L-carnitine supplementation in mouse blastocysts paused for 2 days by mTOR inhibition

Mouse blastocysts were paused in vitro with the mTOR inhibitor RapaLink-1 for 2 days, with or without 1 mM L-carnitine. Carnitine is needed to shuttle long-chain fatty acids into mitochondria through CPT1 for beta-oxidation, and adding it prolongs how long paused embryos survive.

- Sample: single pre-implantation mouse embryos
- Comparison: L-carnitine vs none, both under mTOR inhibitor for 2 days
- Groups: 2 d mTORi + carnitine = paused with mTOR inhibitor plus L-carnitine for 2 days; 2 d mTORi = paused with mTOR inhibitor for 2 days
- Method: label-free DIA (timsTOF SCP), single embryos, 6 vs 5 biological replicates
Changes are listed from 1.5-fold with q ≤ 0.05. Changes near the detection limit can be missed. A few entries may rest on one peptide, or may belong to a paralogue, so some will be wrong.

Of 4593 proteins compared, 30 were higher and 33 lower in “2 d mTORi + carnitine” than in “2 d mTORi”.

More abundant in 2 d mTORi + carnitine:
- Ivns1abp Influenza virus NS1A-binding protein homolog | 4.4×, q=0.02
- Etnk1 Ethanolamine kinase 1 | 2.5×, q=0.02
- Fkbp6 Inactive peptidyl-prolyl cis-trans isomerase FKBP6 | 2.5×, q=0.02
- Aamdc Mth938 domain-containing protein | 2.5×, q=0.04
- Aldh2 Aldehyde dehydrogenase, mitochondrial | 2.3×, q=0.02
- Oat Ornithine aminotransferase, mitochondrial | 2.3×, q=0.02
- Enpp7/Enpp4 Ectonucleotide pyrophosphatase/phosphodiesterase family member 7 | 2.2×, q=0.04
- Optn Optineurin | 2.2×, q=0.01
- Aldh1l1 Cytosolic 10-formyltetrahydrofolate dehydrogenase | 2.1×, q=0.01
- Ech1 Delta(3,5)-Delta(2,4)-dienoyl-CoA isomerase, mitochondrial | 2.1×, q=0.04
- Ftl1 Ferritin light chain 1 | 2.1×, q=0.02
- Lmo7 LIM domain only 7 | 1.9×, q=0.02
- Neu1 Sialidase-1 | 1.9×, q=0.02
- Gata6 Transcription factor GATA-6 | 1.9×, q=0.05
- Cpt1a Carnitine O-palmitoyltransferase 1, liver isoform | 1.9×, q=0.02
- Scly Selenocysteine lyase | 1.8×, q=0.02
- Foxo3 Forkhead box protein O3 | 1.7×, q=0.03
- Aldh6a1 Methylmalonate-semialdehyde/malonate-semialdehyde dehydrogenase [acylating], mitochondrial | 1.7×, q=0.02
- Gns N-acetylglucosamine-6-sulfatase | 1.7×, q=0.02
- Fkbp5 Peptidyl-prolyl cis-trans isomerase FKBP5 | 1.7×, q=0.01
- Blvrb Flavin reductase (NADPH) | 1.7×, q=0.03
- Snx2 Sorting nexin-2 | 1.6×, q=0.03
- Rbpms2 RNA-binding protein with multiple splicing 2 | 1.6×, q=0.04
- Tuft1 Tuftelin | 1.6×, q=0.04
- Cat Catalase | 1.6×, q=0.02
- Ptges Prostaglandin E synthase | 1.6×, q=0.03
- Tfcp2l1 Transcription factor CP2-like protein 1 | 1.6×, q=0.02
- Cirbp Cold-inducible RNA-binding protein | 1.5×, q=0.04
- Pcyox1 Prenylcysteine oxidase 1 | 1.5×, q=0.02
- Pithd1 PITH domain-containing protein 1 | 1.5×, q=0.03

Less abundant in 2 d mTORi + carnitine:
- Gsta1 Glutathione S-transferase A1 | 3.6×, q=0.05
- Slc44a4 Choline transporter-like protein 4 | 2.8×, q=0.03
- Pdlim4 PDZ and LIM domain protein 4 | 2.6×, q=0.02
- Marcksl1 MARCKS-related protein | 2.6×, q=0.0003
- Efnb1 Ephrin-B1 | 2.5×, q=0.05
- Vwa5a von Willebrand factor A domain-containing protein 5A | 2.3×, q=0.03
- Slc6a8 Sodium- and chloride-dependent creatine transporter 1 | 2.2×, q=0.02
- Abhd14b Putative protein-lysine deacylase ABHD14B | 2.2×, q=0.02
- Hcls1 Hematopoietic lineage cell-specific protein | 2.2×, q=0.02
- Eomes Eomesodermin homolog | 2.2×, q=0.02
- Anxa4 Annexin A4 | 2.2×, q=0.02
- Pik3c2a Phosphatidylinositol 4-phosphate 3-kinase C2 domain-containing subunit alpha | 2×, q=0.02
- Rab3il1 Guanine nucleotide exchange factor for Rab-3A | 2×, q=0.02
- Itga5 Integrin alpha-5 | 2×, q=0.02
- Entpd1 Ectonucleoside triphosphate diphosphohydrolase 1 | 2×, q=0.02
- Nucb2 Nucleobindin-2 | 2×, q=0.02
- Reep5 Receptor expression-enhancing protein | 2×, q=0.05
- Aldh3b2 Aldehyde dehydrogenase family 3 member B2 | 1.8×, q=0.04
- Txnrd2 Thioredoxin reductase 2, mitochondrial | 1.8×, q=0.05
- Kras GTPase KRas | 1.8×, q=0.05
- Ahnak AHNAK nucleoprotein | 1.8×, q=0.01
- Dhrs1 Dehydrogenase/reductase SDR family member 1 | 1.7×, q=0.02
- Tspan8 Tetraspanin-8 | 1.7×, q=0.02
- Ppp1r18 Phostensin | 1.6×, q=0.05
- Crot Peroxisomal carnitine O-octanoyltransferase | 1.6×, q=0.02
- Serpinb6c Serine (or cysteine) peptidase inhibitor, clade B, member 6c | 1.6×, q=0.02
- Flot1 Flotillin-1 | 1.6×, q=0.03
- Ccdc9 Coiled-coil domain-containing protein 9 | 1.6×, q=0.02
- Rnpep Aminopeptidase B | 1.6×, q=0.01
- Npepps Puromycin-sensitive aminopeptidase | 1.6×, q=0.02
- Actr2 Actin-related protein 2 | 1.5×, q=0.02
- Psat1 Phosphoserine aminotransferase | 1.5×, q=0.03
- Flot2 Flotillin-2 | 1.5×, q=0.04

Carnitine-treated embryos show higher CPT1A, the enzyme that uses carnitine to import fatty acids into mitochondria, together with the fatty acid oxidation enzyme Ech1, catalase and the transcription factor FOXO3. The trophectoderm factor Eomes is lower and GATA6 is higher, which may point to a shift in lineage composition.